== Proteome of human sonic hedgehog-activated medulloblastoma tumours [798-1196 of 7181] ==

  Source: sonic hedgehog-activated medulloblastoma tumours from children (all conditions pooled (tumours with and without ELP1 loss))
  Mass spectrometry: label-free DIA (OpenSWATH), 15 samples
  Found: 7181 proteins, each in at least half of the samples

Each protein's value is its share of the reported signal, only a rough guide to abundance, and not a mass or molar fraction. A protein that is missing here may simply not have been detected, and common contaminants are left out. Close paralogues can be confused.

gene	description	abundance (%)
BLMH	Bleomycin hydrolase	0.018
RBM3	RNA-binding protein 3	0.018
RPS21	Small ribosomal subunit protein eS21	0.018
EIF3I	Eukaryotic translation initiation factor 3 subunit I	0.018
COPG1	Coatomer subunit gamma-1	0.018
SRM	Spermidine synthase	0.018
SCCPDH	Saccharopine dehydrogenase-like oxidoreductase	0.018
CMPK1	UMP-CMP kinase	0.018
APOD	Apolipoprotein D	0.018
CDK6	Cyclin-dependent kinase 6	0.018
NDUFA9	NADH dehydrogenase [ubiquinone] 1 alpha subcomplex subunit 9, mitochondrial	0.018
GPX1	Glutathione peroxidase 1	0.018
ACADVL	Very long-chain specific acyl-CoA dehydrogenase, mitochondrial	0.018
CORO7	Coronin-7	0.018
ARCN1	Coatomer subunit delta	0.018
CACYBP	Calcyclin-binding protein	0.018
EPB41L2	Band 4.1-like protein 2	0.018
PACSIN2	Protein kinase C and casein kinase substrate in neurons protein 2	0.018
HPRT1	Hypoxanthine-guanine phosphoribosyltransferase	0.018
SEPTIN9	Septin-9	0.018
CDC5L	Cell division cycle 5-like protein	0.018
YLPM1	YLP motif-containing protein 1	0.018
BCL2L13	Bcl-2-like protein 13	0.018
ITIH4	Inter-alpha-trypsin inhibitor heavy chain H4	0.018
CTBP1	C-terminal-binding protein 1	0.018
SF3A3	Splicing factor 3A subunit 3	0.017
ATP5F1D	ATP synthase F(1) complex subunit delta, mitochondrial	0.017
GPM6A	Neuronal membrane glycoprotein M6-a	0.017
PDE5A	cGMP-specific 3',5'-cyclic phosphodiesterase	0.017
ESYT1	Extended synaptotagmin-1	0.017
CAPNS1	Calpain small subunit 1	0.017
ACAT2	Acetyl-CoA acetyltransferase, cytosolic	0.017
BCLAF1	Bcl-2-associated transcription factor 1	0.017
LASP1	LIM and SH3 domain protein 1	0.017
NOP58	Nucleolar protein 58	0.017
SUGT1	Protein SGT1 homolog	0.017
ALYREF	THO complex subunit 4	0.017
PPM1G	Protein phosphatase 1G	0.017
SMARCC2	SWI/SNF complex subunit SMARCC2	0.017
LCP1	Plastin-2	0.017
RAC1	Ras-related C3 botulinum toxin substrate 1	0.017
EIF4A2	Eukaryotic initiation factor 4A-II	0.017
SRSF2	Serine/arginine-rich splicing factor 2	0.017
SEC22B	Vesicle-trafficking protein SEC22b	0.017
SNRPA1	U2 small nuclear ribonucleoprotein A'	0.017
POLR2B	DNA-directed RNA polymerase II subunit RPB2	0.017
CNPY2	Protein canopy homolog 2	0.017
IPO9	Importin-9	0.017
RANBP2	E3 SUMO-protein ligase RanBP2	0.017
FKBP10	Peptidyl-prolyl cis-trans isomerase FKBP10	0.017
USO1	General vesicular transport factor p115	0.017
PSMB5	Proteasome subunit beta type-5	0.017
DAZAP1	DAZ-associated protein 1	0.017
IGFBPL1	Insulin-like growth factor-binding protein-like 1	0.017
SNRPE	Small nuclear ribonucleoprotein E	0.017
KNG1	Kininogen-1	0.017
AP1B1	AP-1 complex subunit beta-1	0.017
RPL23	Large ribosomal subunit protein uL14	0.017
GAB1	GRB2-associated-binding protein 1	0.017
CNN3	Calponin-3	0.017
RDX	Radixin	0.017
OXSR1	Serine/threonine-protein kinase OSR1	0.017
TOMM70	Mitochondrial import receptor subunit TOM70	0.017
SLC25A5	ADP/ATP translocase 2	0.017
ACTN2	Alpha-actinin-2	0.017
RPL9	Large ribosomal subunit protein uL6	0.017
TUBB4B	Tubulin beta-4B chain	0.017
ARHGAP1	Rho GTPase-activating protein 1	0.016
CCAR1	Cell division cycle and apoptosis regulator protein 1	0.016
A1BG	Alpha-1B-glycoprotein	0.016
TMSB4X	Thymosin beta-4	0.016
RRBP1	Ribosome-binding protein 1	0.016
MAP1A	Microtubule-associated protein 1A	0.016
RPL30	Large ribosomal subunit protein eL30	0.016
CTNNB1	Catenin beta-1	0.016
CRK	Adapter molecule crk	0.016
DSTN	Destrin	0.016
CDC37	Hsp90 co-chaperone Cdc37	0.016
SAR1A	Small COPII coat GTPase SAR1A	0.016
ERP44	Endoplasmic reticulum resident protein 44	0.016
LSM8	U6 snRNA-associated Sm-like protein LSm8	0.016
CNP	2',3'-cyclic-nucleotide 3'-phosphodiesterase	0.016
UBE2K	Ubiquitin-conjugating enzyme E2 K	0.016
RBM8A	RNA-binding protein 8A	0.016
CTTN	Src substrate cortactin	0.016
PRPF6	Pre-mRNA-processing factor 6	0.016
EIF4H	Eukaryotic translation initiation factor 4H	0.016
BSG	Basigin	0.016
AFDN	Afadin	0.016
SORD	Sorbitol dehydrogenase	0.016
EIF4G1	Eukaryotic translation initiation factor 4 gamma 1	0.016
RBMX	RNA-binding motif protein, X chromosome	0.016
NOP56	Nucleolar protein 56	0.016
CLIP2	CAP-Gly domain-containing linker protein 2	0.016
CDC42BPB	Serine/threonine-protein kinase MRCK beta	0.016
HSPA4L	Heat shock 70 kDa protein 4L	0.016
RPS5	Small ribosomal subunit protein uS7	0.016
RPS17	Small ribosomal subunit protein eS17	0.016
SCRN1	Secernin-1	0.016
ABHD10	Palmitoyl-protein thioesterase ABHD10, mitochondrial	0.016
QDPR	Dihydropteridine reductase	0.016
AP2A1	AP-2 complex subunit alpha-1	0.016
PSMD6	26S proteasome non-ATPase regulatory subunit 6	0.016
TFG	Protein TFG	0.016
POLR2A	DNA-directed RNA polymerase II subunit RPB1	0.016
LAMC3	Laminin subunit gamma-3	0.016
HSD17B4	Peroxisomal multifunctional enzyme type 2	0.016
ARPC1A	Actin-related protein 2/3 complex subunit 1A	0.016
XPNPEP1	Xaa-Pro aminopeptidase 1	0.016
RBM4B	RNA-binding protein 4B	0.016
PSMA3	Proteasome subunit alpha type-3	0.016
EIF6	Eukaryotic translation initiation factor 6	0.016
YARS1	Tyrosine--tRNA ligase, cytoplasmic	0.016
OGA	Protein O-GlcNAcase	0.016
AGRN	Agrin	0.016
SFXN1	Sideroflexin-1	0.016
PRKRA	Interferon-inducible double-stranded RNA-dependent protein kinase activator A	0.016
PGAM2	Phosphoglycerate mutase 2	0.016
SNRNP40	U5 small nuclear ribonucleoprotein 40 kDa protein	0.016
RPL11	Large ribosomal subunit protein uL5	0.016
PSMD12	26S proteasome non-ATPase regulatory subunit 12	0.015
LSM3	U6 snRNA-associated Sm-like protein LSm3	0.015
GAA	Lysosomal alpha-glucosidase	0.015
HNRNPLL	Heterogeneous nuclear ribonucleoprotein L-like	0.015
PCCB	Propionyl-CoA carboxylase beta chain, mitochondrial	0.015
TMEM132A	Transmembrane protein 132A	0.015
AK1	Adenylate kinase isoenzyme 1	0.015
ARPC4	Actin-related protein 2/3 complex subunit 4	0.015
MICAL1	[F-actin]-monooxygenase MICAL1	0.015
CTNNA1	Catenin alpha-1	0.015
COPS4	COP9 signalosome complex subunit 4	0.015
PSMA7	Proteasome subunit alpha type-7	0.015
DNAJA2	DnaJ homolog subfamily A member 2	0.015
ECI1	Enoyl-CoA delta isomerase 1, mitochondrial	0.015
CPNE1	Copine-1	0.015
COTL1	Coactosin-like protein	0.015
PPP1CB	Serine/threonine-protein phosphatase PP1-beta catalytic subunit	0.015
TCERG1	Transcription elongation regulator 1	0.015
ARL3	ADP-ribosylation factor-like protein 3	0.015
CCT6B	T-complex protein 1 subunit zeta-2	0.015
APOB	Apolipoprotein B-100	0.015
ATP6V1B1	V-type proton ATPase subunit B, kidney isoform	0.015
XPO5	Exportin-5	0.015
STRAP	Serine-threonine kinase receptor-associated protein	0.015
ABCE1	ATP-binding cassette sub-family E member 1	0.015
PRXL2A	Peroxiredoxin-like 2A	0.015
NDUFA4	Cytochrome c oxidase subunit NDUFA4	0.015
SRSF10	Serine/arginine-rich splicing factor 10	0.015
EIF3C	Eukaryotic translation initiation factor 3 subunit C	0.015
EHD1	EH domain-containing protein 1	0.015
MAPT	Microtubule-associated protein tau	0.015
CSTB	Cystatin-B	0.015
NAGK	N-acetyl-D-glucosamine kinase	0.015
PDCD6	Programmed cell death protein 6	0.015
NUP205	Nuclear pore complex protein Nup205	0.015
NAXE	NAD(P)H-hydrate epimerase	0.015
MIA3	Transport and Golgi organization protein 1 homolog	0.015
MOGS	Mannosyl-oligosaccharide glucosidase	0.015
RBBP7	Histone-binding protein RBBP7	0.015
DYNLL1	Dynein light chain 1, cytoplasmic	0.015
SARM1	NAD(+) hydrolase SARM1	0.015
LIG3	DNA ligase 3	0.015
MAT2B	Methionine adenosyltransferase 2 subunit beta	0.015
RPS4X	Small ribosomal subunit protein eS4, X isoform	0.015
ZNF207	BUB3-interacting and GLEBS motif-containing protein ZNF207	0.015
TMED10	Transmembrane emp24 domain-containing protein 10	0.015
S100A11	Protein S100-A11	0.015
EPM2AIP1	EPM2A-interacting protein 1	0.015
GNG4	Guanine nucleotide-binding protein G(I)/G(S)/G(O) subunit gamma-4	0.014
MTA1	Metastasis-associated protein MTA1	0.014
IARS2	Isoleucine--tRNA ligase, mitochondrial	0.014
ANP32B	Acidic leucine-rich nuclear phosphoprotein 32 family member B	0.014
CEP170	Centrosomal protein of 170 kDa	0.014
GPHN	Gephyrin	0.014
CPNE3	Copine-3	0.014
HACD3	Very-long-chain (3R)-3-hydroxyacyl-CoA dehydratase 3	0.014
CAPRIN1	Caprin-1	0.014
CFH	Complement factor H	0.014
GLG1	Golgi apparatus protein 1	0.014
SAFB	Scaffold attachment factor B1	0.014
ARHGEF2	Rho guanine nucleotide exchange factor 2	0.014
PML	Protein PML	0.014
PDXP	Chronophin	0.014
AZGP1	Zinc-alpha-2-glycoprotein	0.014
LMAN1	Protein ERGIC-53	0.014
DYNC1LI1	Cytoplasmic dynein 1 light intermediate chain 1	0.014
GATD3	Glutamine amidotransferase-like class 1 domain-containing protein 3, mitochondrial	0.014
TWF2	Twinfilin-2	0.014
PPP1R7	Protein phosphatase 1 regulatory subunit 7	0.014
PSMD14	26S proteasome non-ATPase regulatory subunit 14	0.014
RANGAP1	Ran GTPase-activating protein 1	0.014
G6PD	Glucose-6-phosphate 1-dehydrogenase	0.014
UQCRFS1P1	Putative cytochrome b-c1 complex subunit Rieske-like protein 1	0.014
RAC3	Ras-related C3 botulinum toxin substrate 3	0.014
NUCB1	Nucleobindin-1	0.014
CNBP	CCHC-type zinc finger nucleic acid binding protein	0.014
PRMT5	Protein arginine N-methyltransferase 5	0.014
ATP5MF	ATP synthase F(0) complex subunit f, mitochondrial	0.014
EMILIN1	EMILIN-1	0.014
WDR77	Methylosome protein WDR77	0.014
PPT1	Palmitoyl-protein thioesterase 1	0.014
ZYX	Zyxin	0.014
RBM25	RNA-binding protein 25	0.014
IGHM	Immunoglobulin heavy constant mu	0.014
USP39	Ubiquitin carboxyl-terminal hydrolase 39	0.014
DCLK1	Serine/threonine-protein kinase DCLK1	0.014
COL12A1	Collagen alpha-1(XII) chain	0.014
EIF3E	Eukaryotic translation initiation factor 3 subunit E	0.014
FTO	Alpha-ketoglutarate-dependent dioxygenase FTO	0.014
EDC4	Enhancer of mRNA-decapping protein 4	0.014
PCYOX1	Prenylcysteine oxidase 1	0.014
ATP1B1	Sodium/potassium-transporting ATPase subunit beta-1	0.014
NDRG1	Protein NDRG1	0.014
ATXN10	Ataxin-10	0.014
CORO1B	Coronin-1B	0.014
NDUFA10	NADH dehydrogenase [ubiquinone] 1 alpha subcomplex subunit 10, mitochondrial	0.014
CYRIB	CYFIP-related Rac1 interactor B	0.014
THOP1	Thimet oligopeptidase	0.014
SSBP1	Single-stranded DNA-binding protein, mitochondrial	0.014
PDS5B	Sister chromatid cohesion protein PDS5 homolog B	0.014
SDHB	Succinate dehydrogenase [ubiquinone] iron-sulfur subunit, mitochondrial	0.014
COL4A1	Collagen alpha-1(IV) chain	0.014
DDT	D-dopachrome decarboxylase	0.014
UBXN7	UBX domain-containing protein 7	0.013
NUP155	Nuclear pore complex protein Nup155	0.013
DDX23	Probable ATP-dependent RNA helicase DDX23	0.013
SNRPA	U1 small nuclear ribonucleoprotein A	0.013
XPO7	Exportin-7	0.013
NSUN2	RNA cytosine C(5)-methyltransferase NSUN2	0.013
DPP3	Dipeptidyl peptidase 3	0.013
DDX3X	ATP-dependent RNA helicase DDX3X	0.013
RPA3	Replication protein A 14 kDa subunit	0.013
NIPSNAP2	Protein NipSnap homolog 2	0.013
EIF3G	Eukaryotic translation initiation factor 3 subunit G	0.013
H3-3A	Histone H3.3	0.013
VWF	von Willebrand factor	0.013
NUDT5	ADP-sugar pyrophosphatase	0.013
UBA3	NEDD8-activating enzyme E1 catalytic subunit	0.013
CYFIP1	Cytoplasmic FMR1-interacting protein 1	0.013
ATP1A3	Sodium/potassium-transporting ATPase subunit alpha-3	0.013
APOE	Apolipoprotein E	0.013
SERPING1	Plasma protease C1 inhibitor	0.013
NCBP1	Nuclear cap-binding protein subunit 1	0.013
MYO1B	Unconventional myosin-Ib	0.013
ST13	Hsc70-interacting protein	0.013
UQCRB	Cytochrome b-c1 complex subunit 7	0.013
RPS10	Small ribosomal subunit protein eS10	0.013
KTN1	Kinectin	0.013
CPSF7	Cleavage and polyadenylation specificity factor subunit 7	0.013
RPS18	Small ribosomal subunit protein uS13	0.013
LYST	Lysosomal-trafficking regulator	0.013
SUCLG1	Succinate--CoA ligase [ADP/GDP-forming] subunit alpha, mitochondrial	0.013
SEC24C	Protein transport protein Sec24C	0.013
NDUFS2	NADH dehydrogenase [ubiquinone] iron-sulfur protein 2, mitochondrial	0.013
GLRX3	Glutaredoxin-3	0.013
PLCG1	1-phosphatidylinositol 4,5-bisphosphate phosphodiesterase gamma-1	0.013
AIMP1	Aminoacyl tRNA synthase complex-interacting multifunctional protein 1	0.013
IGHG3	Immunoglobulin heavy constant gamma 3	0.013
MAP1S	Microtubule-associated protein 1S	0.013
TXNDC17	Thioredoxin domain-containing protein 17	0.013
SUPT6H	Transcription elongation factor SPT6	0.013
RAP1BL	Ras-related protein Rap-1b-like protein	0.013
LAMA5	Laminin subunit alpha-5	0.013
DDX39A	ATP-dependent RNA helicase DDX39A	0.013
SUPT5H	Transcription elongation factor SPT5	0.013
ZNF428	Zinc finger protein 428	0.013
RPRD1B	Regulation of nuclear pre-mRNA domain-containing protein 1B	0.013
NDUFB10	NADH dehydrogenase [ubiquinone] 1 beta subcomplex subunit 10	0.013
RCC1	Regulator of chromosome condensation	0.013
TMPO	Lamina-associated polypeptide 2, isoform alpha	0.013
PSMB3	Proteasome subunit beta type-3	0.013
FLOT1	Flotillin-1	0.013
RAB1B	Ras-related protein Rab-1B	0.013
HDGFL2	Hepatoma-derived growth factor-related protein 2	0.013
RAB3GAP2	Rab3 GTPase-activating protein non-catalytic subunit	0.013
PRKAR2A	cAMP-dependent protein kinase type II-alpha regulatory subunit	0.013
EIF3F	Eukaryotic translation initiation factor 3 subunit F	0.013
RAB18	Ras-related protein Rab-18	0.012
ARPC3	Actin-related protein 2/3 complex subunit 3	0.012
GSS	Glutathione synthetase	0.012
ERLIN2	Erlin-2	0.012
CSNK2A3	Casein kinase II subunit alpha 3	0.012
DHX30	ATP-dependent RNA helicase DHX30	0.012
MVP	Major vault protein	0.012
CLASP2	CLIP-associating protein 2	0.012
ATP5ME	ATP synthase F(0) complex subunit e, mitochondrial	0.012
FBLN1	Fibulin-1	0.012
TRRAP	Transformation/transcription domain-associated protein	0.012
SUGP2	SURP and G-patch domain-containing protein 2	0.012
GRB2	Growth factor receptor-bound protein 2	0.012
FABP3	Fatty acid-binding protein, heart	0.012
SUCLA2	Succinate--CoA ligase [ADP-forming] subunit beta, mitochondrial	0.012
RAD50	DNA repair protein RAD50	0.012
CLASP1	CLIP-associating protein 1	0.012
ANP32D	Acidic leucine-rich nuclear phosphoprotein 32 family member D	0.012
ANXA7	Annexin A7	0.012
HSP90AA4P	Putative heat shock protein HSP 90-alpha A4	0.012
EPS15L1	Epidermal growth factor receptor substrate 15-like 1	0.012
HSPA2	Heat shock-related 70 kDa protein 2	0.012
UBE2M	NEDD8-conjugating enzyme Ubc12	0.012
DST	Dystonin	0.012
SAP18	Histone deacetylase complex subunit SAP18	0.012
PTPN23	Tyrosine-protein phosphatase non-receptor type 23	0.012
RECQL	ATP-dependent DNA helicase Q1	0.012
RAP1GDS1	Rap1 GTPase-GDP dissociation stimulator 1	0.012
CTPS1	CTP synthase 1	0.012
SARNP	SAP domain-containing ribonucleoprotein	0.012
PNP	Purine nucleoside phosphorylase	0.012
CSTF3	Cleavage stimulation factor subunit 3	0.012
NUP133	Nuclear pore complex protein Nup133	0.012
MANF	Mesencephalic astrocyte-derived neurotrophic factor	0.012
NCKAP1	Nck-associated protein 1	0.012
CHCHD2	Coiled-coil-helix-coiled-coil-helix domain-containing protein 2	0.012
SNRPF	Small nuclear ribonucleoprotein F	0.012
CHAMP1	Chromosome alignment-maintaining phosphoprotein 1	0.012
ATP2A3	Sarcoplasmic/endoplasmic reticulum calcium ATPase 3	0.012
PAPSS1	Bifunctional 3'-phosphoadenosine 5'-phosphosulfate synthase 1	0.012
FXR1	RNA-binding protein FXR1	0.012
HIBADH	3-hydroxyisobutyrate dehydrogenase, mitochondrial	0.012
EIF5	Eukaryotic translation initiation factor 5	0.012
MTREX	Exosome RNA helicase MTR4	0.012
PEPD	Xaa-Pro dipeptidase	0.012
PDS5A	Sister chromatid cohesion protein PDS5 homolog A	0.012
ATAT1	Alpha-tubulin N-acetyltransferase 1	0.012
NDUFA13	NADH dehydrogenase [ubiquinone] 1 alpha subcomplex subunit 13	0.012
RPA2	Replication protein A 32 kDa subunit	0.012
RBM10	RNA-binding protein 10	0.012
PSMB4	Proteasome subunit beta type-4	0.012
OXCT1	Succinyl-CoA:3-ketoacid coenzyme A transferase 1, mitochondrial	0.012
SMARCE1	SWI/SNF-related matrix-associated actin-dependent regulator of chromatin subfamily E member 1	0.012
CISD2	CDGSH iron-sulfur domain-containing protein 2	0.012
UBE2O	(E3-independent) E2 ubiquitin-conjugating enzyme	0.012
AGT	Angiotensinogen	0.011
PPP5C	Serine/threonine-protein phosphatase 5	0.011
SON	Protein SON	0.011
PCNT	Pericentrin	0.011
RAB10	Ras-related protein Rab-10	0.011
BAX	Apoptosis regulator BAX	0.011
TCEA1	Transcription elongation factor A protein 1	0.011
TGM2	Protein-glutamine gamma-glutamyltransferase 2	0.011
USP9X	Ubiquitin carboxyl-terminal hydrolase 9X	0.011
PLAA	Phospholipase A-2-activating protein	0.011
AFG3L2	Mitochondrial inner membrane m-AAA protease component AFG3L2	0.011
VPS54	Vacuolar protein sorting-associated protein 54	0.011
ADK	Adenosine kinase	0.011
CBLB	E3 ubiquitin-protein ligase CBL-B	0.011
APEH	Acylamino-acid-releasing enzyme	0.011
PFDN2	Prefoldin subunit 2	0.011
PTK7	Inactive tyrosine-protein kinase 7	0.011
RPS16	Small ribosomal subunit protein uS9	0.011
TJP1	Tight junction protein 1	0.011
NANS	N-acetylneuraminate-9-phosphate synthase	0.011
GNL1	Guanine nucleotide-binding protein-like 1	0.011
CPSF1	Cleavage and polyadenylation specificity factor subunit 1	0.011
NUP98	Nuclear pore complex protein Nup98-Nup96	0.011
PEA15	Astrocytic phosphoprotein PEA-15	0.011
LUC7L3	Luc7-like protein 3	0.011
PRPF40A	Pre-mRNA-processing factor 40 homolog A	0.011
NDUFV2	NADH dehydrogenase [ubiquinone] flavoprotein 2, mitochondrial	0.011
PSAT1	Phosphoserine aminotransferase	0.011
TOMM40	Mitochondrial import receptor subunit TOM40 homolog	0.011
RAB14	Ras-related protein Rab-14	0.011
TIMM13	Mitochondrial import inner membrane translocase subunit Tim13	0.011
U2SURP	U2 snRNP-associated SURP motif-containing protein	0.011
CUL3	Cullin-3	0.011
MYOF	Myoferlin	0.011
MAP2K6	Dual specificity mitogen-activated protein kinase kinase 6	0.011
MTA2	Metastasis-associated protein MTA2	0.011
PSMD7	26S proteasome non-ATPase regulatory subunit 7	0.011
PPA2	Inorganic pyrophosphatase 2, mitochondrial	0.011
PHC2	Polyhomeotic-like protein 2	0.011
ATP1A4	Sodium/potassium-transporting ATPase subunit alpha-4	0.011
PC	Pyruvate carboxylase, mitochondrial	0.011
TUBAL3	Tubulin alpha chain-like 3	0.011
SEC13	Protein SEC13 homolog	0.011
RPS20	Small ribosomal subunit protein uS10	0.011
ATP2B4	Plasma membrane calcium-transporting ATPase 4	0.011
ANXA4	Annexin A4	0.011
SLC25A4	ADP/ATP translocase 1	0.011
ALDH18A1	Delta-1-pyrroline-5-carboxylate synthase	0.011
NAE1	NEDD8-activating enzyme E1 regulatory subunit	0.011
SCRIB	Protein scribble homolog	0.011
MAPK1	Mitogen-activated protein kinase 1	0.011
IMPA1	Inositol monophosphatase 1	0.011
TOP1	DNA topoisomerase 1	0.011
HRG	Histidine-rich glycoprotein	0.011
PGRMC2	Membrane-associated progesterone receptor component 2	0.011
NUP210	Nuclear pore membrane glycoprotein 210	0.011
NUP214	Nuclear pore complex protein Nup214	0.011
ADNP	Activity-dependent neuroprotector homeobox protein	0.011
ARIH1	E3 ubiquitin-protein ligase ARIH1	0.011
NCOA5	Nuclear receptor coactivator 5	0.011
LRRC40	Leucine-rich repeat-containing protein 40	0.011
RPL31	Large ribosomal subunit protein eL31	0.011
TKFC	Triokinase/FMN cyclase	0.011
RHOA	Transforming protein RhoA	0.011
STAM	Signal transducing adapter molecule 1	0.011
SART1	U4/U6.U5 tri-snRNP-associated protein 1	0.011
DNM2	Dynamin-2	0.011